PPTC7 PTC7 protein phosphatase homolog (S. cerevisiae) in Equus caballus

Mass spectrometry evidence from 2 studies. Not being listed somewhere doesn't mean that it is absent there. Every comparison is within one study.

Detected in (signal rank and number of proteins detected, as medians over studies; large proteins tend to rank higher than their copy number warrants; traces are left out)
left atrium: rank 2400 of 3500 (2 studies, 1700 to 3100)
right atrium: rank 3200 of 4800 (1 study)
right ventricle: rank 3200 of 4600 (1 study)
left ventricle: rank 3100 of 4500 (1 study)